# Zea mays ZEAMMB73_Zm00001d042540, Linoleate 9S-lipoxygenase 1

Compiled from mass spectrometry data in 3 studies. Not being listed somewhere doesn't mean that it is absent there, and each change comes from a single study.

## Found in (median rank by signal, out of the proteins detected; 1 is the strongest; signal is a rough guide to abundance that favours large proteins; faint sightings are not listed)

- callus | #260 of 1400 (1 study)
- root (Zea mays with Herbaspirillum seropedicae) | #290 of 1000 (1 study)
- leaf | #850 of 1700 (1 study)

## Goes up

- callus induced from immature embryo (one month) vs immature embryo [callus induced in culture from immature zygotic embryos of maize Tuxpeño VS-535 vs immature zygotic embryos of maize Tuxpeño VS-535]: quantified only in Callus from immature (n=3)
- callus induced from mature embryo (one month) vs mature embryo [callus induced in culture from mature zygotic embryos of maize Tuxpeño VS-535 vs mature zygotic embryos of maize Tuxpeño VS-535]: quantified only in Callus from mature (n=3)